**IL18, Interleukin-18 in Homo sapiens (entries 1 to 201 of 402)**

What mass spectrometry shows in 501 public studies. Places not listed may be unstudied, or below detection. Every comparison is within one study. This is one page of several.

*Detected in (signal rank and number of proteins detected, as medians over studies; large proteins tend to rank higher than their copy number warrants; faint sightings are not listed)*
- epidermis of skin equivalent: #150 of 3700 (1 study)
- skin organoid epidermis: #340 of 7100 (1 study)
- EGI-1 cells: #360 of 5800 (1 study)
- limbal epithelial stem cells: #310 of 4100 (1 study)
- IGROV1 cells: #360 of 5200 (1 study)
- CaOV3 cells: #360 of 5000 (1 study)
- Ewing sarcoma cells: #570 of 7300 (1 study)
- OVCAR-8 cells: #520 of 6000 (3 studies, 240 to 960)
- AsPC-1 cells: #440 of 4000 (3 studies, 380 to 590)
- U2OS cells: #520 of 5000 (19 studies, middle half 310 to 900)
- urothelial cells: #650 of 7500 (1 study)
- urothelial cells (Homo sapiens with BK polyomavirus): #680 of 7500 (1 study)
- AGS cells: #580 of 5200 (2 studies, 530 to 630)
- JHOC-5 cells: #740 of 6900 (2 studies, 420 to 1100)
- iPSC-derived microglia: #740 of 6700 (2 studies, 630 to 840)
- DU145 cells: #740 of 6200 (2 studies, 580 to 900)
- NIH:OVCAR-3 cells: #690 of 4900 (1 study)
- organotypic epidermis: #820 of 6700 (1 study)
- bronchial epithelial cells (Homo sapiens with Severe acute respiratory syndrome-related coronavirus): #740 of 5400 (1 study)
- NCI-H292 cells: #480 of 2000 (1 study)
- bronchial epithelial cells (Homo sapiens with Severe acute respiratory syndrome coronavirus 2): #790 of 5400 (1 study)
- stratum corneum: #650 of 3500 (1 study)
- saliva: #340 of 900 (5 studies, 230 to 420)
- colon cancer cells: #880 of 6100 (1 study)
- Calu-3 cells (Homo sapiens with Severe acute respiratory syndrome coronavirus 2): #970 of 7400 (4 studies, 460 to 1300)
- tumor interstitial fluid: #540 of 2200 (1 study)
- SW1990 cells: #980 of 7000 (1 study)
- mammary epithelial and breast cancer cell lines: #780 of 4300 (1 study)
- epidermal keratinocytes: #610 of 2600 (2 studies, 480 to 740)
- A549 cells (Homo sapiens with Severe acute respiratory syndrome coronavirus 2): #790 of 4100 (4 studies, 560 to 1200)
- BEAS-2B cells: #890 of 5100 (2 studies, 580 to 1200)
- KM12C cells: #1000 of 6800 (1 study)
- KM12SM cells: #1000 of 6700 (1 study)
- HCT-15 cells: #1000 of 5900 (2 studies, 370 to 1600)
- tear fluid: #690 of 2700 (6 studies, 460 to 1100)
- U251 cells: #1100 of 6600 (2 studies, 850 to 1300)
- cervix: #290 of 460 (1 study)
- buccal epithelial cells: #290 of 440 (1 study)
- PANC-1 cells: #1100 of 6200 (6 studies, 540 to 1200)
- H292 cells: #570 of 1700 (1 study)
- A1847 cells: #930 of 4400 (1 study)
- A549-hACE2 cells (Homo sapiens with Severe acute respiratory syndrome coronavirus 2): #1200 of 6700 (1 study)
- A549 cells: #1100 of 6300 (28 studies, middle half 850 to 1500)
- A549-hACE2 cells: #1200 of 6700 (1 study)
- vertebra: #1100 of 5700 (1 study)
- HEL cells: #1100 of 5500 (1 study)
- nasal secretions: #550 of 1400 (1 study)
- MCF10A cells: #1100 of 5600 (9 studies, middle half 710 to 1400)
- pancreatic ductal adenocarcinoma xenograft (Homo sapiens with Mus musculus): #780 of 2800 (1 study)
- A549-ACE2 cells (Homo sapiens with Severe acute respiratory syndrome-related coronavirus): #1100 of 5700 (1 study)
- Calu-3 cells: #1300 of 7400 (2 studies, 440 to 2200)
- HPAF-II cells: #790 of 2700 (3 studies, 290 to 1700)
- Huh7 cells: #1300 of 7200 (9 studies, middle half 1100 to 2000)
- renal proximal tubular epithelial cells: #1300 of 7500 (1 study)
- 1321N1 cells: #1600 of 11000 (1 study)
- giant cell tumor of bone cells: #1300 of 7000 (1 study)
- Huh7 cells (Homo sapiens with Poliovirus): #660 of 1800 (1 study)
- dermal interstitial fluid: #560 of 1300 (1 study)
- renal proximal tubular epithelial cells (Homo sapiens with BK polyomavirus): #1400 of 7500 (1 study)
- HaCaT cells: #800 of 2500 (9 studies, middle half 520 to 990)
- A549 cells (Homo sapiens with Influenza B virus): #1200 of 5300 (1 study)
- A549 cells (Homo sapiens with Influenza A virus): #1400 of 7100 (4 studies, 950 to 3600)
- PC-3 cells: #1300 of 6600 (8 studies, middle half 940 to 1700)
- Huh1 cells: #1300 of 5900 (2 studies, 710 to 1800)
- HaCaT cells (Homo sapiens with Human alphaherpesvirus 1): #1300 of 5800 (1 study)
- macrophages: #1000 of 3600 (2 studies, 920 to 1100)
- HCC1937 cells: #1100 of 4100 (1 study)
- Caco-2 cells (Homo sapiens with Severe acute respiratory syndrome coronavirus 2): #1200 of 5200 (3 studies, 1100 to 1500)
- esophagus: #1100 of 4600 (4 studies, 620 to 3100)
- Capan-2 cells: #820 of 2400 (3 studies, 700 to 1300)
- Caki-2 cells: #770 of 2100 (2 studies, 600 to 940)
- HPAC cells: #800 of 2200 (2 studies, 690 to 900)
- Hs 766T cells: #840 of 2400 (2 studies, 840 to 850)
- luminal progenitor cells: #1300 of 5800 (1 study)
- blood neutrophils: #1100 of 3900 (8 studies, middle half 780 to 1500)
- N/TERT keratinocytes: #1200 of 4700 (1 study)
- pleura: #1300 of 5500 (1 study)
- SUM159PT cells: #1300 of 5600 (5 studies, 300 to 3100)
- HepaRG cells: #840 of 2200 (2 studies, 830 to 850)
- saliva (microbial community with Homo sapiens): #610 of 1100 (1 study)
- EA.hy926 cells: #1600 of 7900 (2 studies, 1400 to 1800)
- leukemic stem/progenitor cells: #1600 of 7800 (1 study)
- carotid atherosclerotic plaque: #1200 of 4400 (1 study)
- ERα-CALUX cells: #1300 of 4700 (1 study)
- epidermis: #800 of 1900 (3 studies, 480 to 1400)
- NCI-H2030 cells: #1400 of 5600 (2 studies, 610 to 2200)
- low-grade serous ovarian carcinoma cell lines: #1400 of 5500 (1 study)
- alveolar type 2 epithelial cells: #970 of 2600 (1 study)
- H4 neuroglioma cells: #1100 of 3500 (1 study)
- keratinocytes: #1200 of 4100 (4 studies, 77 to 1800)
- mobilized peripheral blood CD34+ cells: #1700 of 8300 (1 study)
- bronchial epithelial cells: #1300 of 4600 (2 studies, 890 to 1700)
- A549 cells (Homo sapiens with Simian adenovirus Y25 with Severe acute respiratory syndrome coronavirus 2): #1600 of 6400 (1 study)
- EBC-1 cells: #1400 of 5000 (2 studies, 580 to 2200)
- cultured breast cell line: #1600 of 6900 (1 study)
- H1944 cells: #1000 of 2700 (1 study)
- SCC-25 cells: #1100 of 3300 (1 study)
- T24 cells: #1500 of 5700 (3 studies, 1500 to 1800)
- HCT116 cells: #1500 of 5400 (31 studies, middle half 1100 to 1800)
- SiHa cells: #770 of 1400 (1 study)
- Huh7 cells (Homo sapiens with Zika virus): #870 of 1800 (1 study)
- HGEK-16 gingival keratinocytes (Homo sapiens with Aggregatibacter actinomycetemcomitans): #1200 of 3300 (1 study)
- HGEK-16 gingival keratinocytes (Homo sapiens with Aggregatibacter aphrophilus with Aggregatibacter actinomycetemcomitans): #1200 of 3300 (1 study)
- urine: #990 of 2300 (3 studies, 460 to 1700)
- BxPC-3 cells: #1200 of 3300 (3 studies, 1200 to 1300)
- pancreatic cancer cell lines: #1200 of 3500 (1 study)
- SK-OV-3 cells: #1300 of 3900 (5 studies, 420 to 1600)
- epithelial cells: #1100 of 2900 (1 study)
- pelvis: #1600 of 5400 (1 study)
- HSC-6 cells: #1200 of 3200 (1 study)
- HGEK-16 gingival keratinocytes (Homo sapiens with Aggregatibacter aphrophilus): #1200 of 3300 (1 study)
- liver metastasis: #1800 of 7000 (1 study)
- CFPAC-1 cells: #1000 of 2200 (2 studies, 890 to 1100)
- monocyte-derived macrophages: #1500 of 5000 (8 studies, middle half 970 to 2000)
- colon goblet cells: #1800 of 6800 (1 study)
- hepatocyte spheroids: #1200 of 3100 (1 study)
- DLD-1 cells: #1300 of 3800 (7 studies, 1100 to 2200)
- uterine fluid: #1100 of 2400 (1 study)
- UM-UC-3 cells: #1600 of 5200 (1 study)
- skin: #1300 of 3600 (8 studies, middle half 1000 to 1700)
- KM12 cells: #1800 of 6700 (1 study)
- lung adenocarcinoma cells: #1900 of 7100 (2 studies, 1500 to 2200)
- OVSAHO cells: #1600 of 5000 (1 study)
- ME-1 cells: #1700 of 5800 (1 study)
- cervical squamous cell carcinoma cells: #1800 of 6300 (1 study)
- pancreatic cancer cells: #1800 of 6300 (1 study)
- PANC-1 and stellate cell co-culture: #1100 of 2200 (1 study)
- ocular surface: #910 of 1600 (1 study)
- colorectal tumor: #2000 of 8000 (2 studies, 1400 to 2700)
- Caco-2 cells: #1900 of 7100 (2 studies, 1500 to 2300)
- LM3 cells: #1700 of 5300 (1 study)
- pelvis bone marrow: #1700 of 5500 (1 study)
- NCI-H1568 cells: #2000 of 7200 (1 study)
- jejunal enterocytes: #1800 of 6200 (1 study)
- SW48 cells: #1400 of 3400 (1 study)
- MDA-MB-231 cells: #1600 of 4900 (21 studies, middle half 1100 to 2800)
- SiHa cells (Homo sapiens with Human papillomavirus type 16): #1500 of 3900 (1 study)
- OKF6/TERT1 cells: #1500 of 4100 (1 study)
- metastatic pancreatic ductal adenocarcinoma tumor: #2000 of 7000 (1 study)
- HBEC3-KT cells: #1600 of 4600 (1 study)
- MEG-01 cells: #2100 of 7300 (2 studies, 1800 to 2300)
- HGEK-16 gingival keratinocytes: #1400 of 3100 (1 study)
- amniotic fluid cells: #1300 of 2700 (1 study)
- head and neck squamous cell carcinoma tumor: #2300 of 9200 (1 study)
- A549-ACE2 cells (Homo sapiens with Severe acute respiratory syndrome coronavirus 2): #1900 of 6000 (2 studies, 1100 to 2700)
- ovarian clear cell carcinoma cells: #1900 of 6100 (1 study)
- Huh-7 Lunet cells: #1300 of 2700 (1 study)
- OECM-1 cells: #2000 of 6700 (1 study)
- blood platelets: #1500 of 3700 (2 studies, 980 to 2000)
- lung: #1900 of 5800 (5 studies, 1700 to 3600)
- LM2 cells: #2200 of 7400 (1 study)
- colon: #1900 of 5800 (2 studies, 1700 to 2200)
- SCC61 cells: #1400 of 3300 (1 study)
- SUIT-2 cells: #1200 of 2300 (2 studies, 1100 to 1400)
- PC-3 and PC-3M cells: #1300 of 2600 (1 study)
- JSQ-3 cells: #1500 of 3300 (1 study)
- HPDE cells: #1300 of 2500 (1 study)
- ABC-1 cells: #1500 of 3300 (1 study)
- SK-BR-3 cells: #1900 of 5600 (3 studies, 730 to 2800)
- MDA-MB-231-LM2 cells: #1900 of 5600 (1 study)
- oral squamous cell carcinoma: #1700 of 4600 (1 study)
- LS1034 cells: #2300 of 7900 (1 study)
- PL45 cells: #1300 of 2500 (1 study)
- glioblastoma cells: #2200 of 7200 (3 studies, 2200 to 5800)
- cancer cell lines: #2100 of 6600 (1 study)
- jejunal mucosa: #2100 of 6400 (1 study)
- A549-ACE2 cells: #2100 of 6000 (2 studies, 1100 to 3000)
- pericytes (Homo sapiens with Human immunodeficiency virus 1 with Severe acute respiratory syndrome coronavirus 2): #2200 of 6500 (1 study)
- RMG-1 cells: #1400 of 2500 (1 study)
- MDA-MB-415 cells: #1700 of 4000 (1 study)
- A549 cells (Homo sapiens with Human adenovirus C serotype 5): #2100 of 5600 (1 study)
- SQ20B cells: #1600 of 3200 (1 study)
- circulating osteoprogenitor cells: #1500 of 2900 (1 study)
- cholangiocytes: #2400 of 7500 (1 study)
- RERF-LC-KJ cells: #1600 of 3300 (1 study)
- pericytes (Homo sapiens with Severe acute respiratory syndrome coronavirus 2): #2300 of 6500 (1 study)
- PEO1 cells: #2200 of 6300 (1 study)
- NCI-H23 cells: #2100 of 5400 (2 studies, 1000 to 3200)
- SNU-C5 cells (Homo sapiens with Escherichia coli): #2700 of 9100 (1 study)
- H226 cells: #1600 of 3100 (1 study)
- oral squamous cell carcinoma tissue: #1200 of 1700 (1 study)
- Caki-1 cells: #1400 of 2300 (2 studies, 450 to 2300)
- nasal epithelium ALI culture (Homo sapiens with Severe acute respiratory syndrome coronavirus 2): #1900 of 4300 (1 study)
- skull: #1900 of 4200 (2 studies, 1600 to 2200)
- skeletal muscle: #1600 of 3200 (5 studies, 1300 to 2000)
- low-grade serous ovarian cancer cells: #1700 of 3400 (1 study)
- PSN1 cells: #2800 of 8900 (1 study)
- intestinal epithelial cell monolayers: #2200 of 5500 (1 study)
- AML blasts: #2200 of 5800 (2 studies, 1800 to 2700)
- tonsil: #2100 of 5000 (1 study)
- nasal epithelium ALI culture: #1900 of 4300 (1 study)
- liver spheroids: #2300 of 5900 (1 study)
- AML cells: #2200 of 5400 (2 studies, 1600 to 2800)
- MFM223 and MDA-MB-231 cells: #2500 of 6900 (1 study)
- LS174T cells: #1800 of 3500 (1 study)
- pericytes: #2500 of 6500 (1 study)
- NCI-H838 cells: #1700 of 3100 (1 study)
- SKOV3-IP1 cells: #2400 of 6300 (1 study)
- LS180 cells: #3200 of 11000 (1 study)
- platelets: #1800 of 3500 (3 studies, 1400 to 2000)
- SK-MEL-28 cells: #3200 of 11000 (1 study)